At1g77670, At1g77670, Arabidopsis thaliana

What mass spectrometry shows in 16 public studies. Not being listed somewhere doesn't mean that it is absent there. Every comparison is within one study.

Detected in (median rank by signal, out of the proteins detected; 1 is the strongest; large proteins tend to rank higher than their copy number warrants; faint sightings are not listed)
  seed [rank 2100 of 7800 (1 study)]
  cell suspension culture [rank 1800 of 4800 (1 study)]
  seedling [rank 2400 of 6200 (4 studies, 2000 to 3100)]
  root [rank 2800 of 7600 (3 studies, 2500 to 3100)]
  shoot [rank 2500 of 4800 (2 studies, 1300 to 3700)]
  whole plant [rank 2600 of 4800 (4 studies, 2400 to 6400)]
  leaf [rank 2300 of 3500 (2 studies, 1900 to 2700)]

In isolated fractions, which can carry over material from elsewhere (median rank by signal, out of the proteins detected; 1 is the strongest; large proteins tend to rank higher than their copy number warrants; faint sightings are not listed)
  cell suspension culture, soluble fraction [rank 710 of 6000 (1 study)]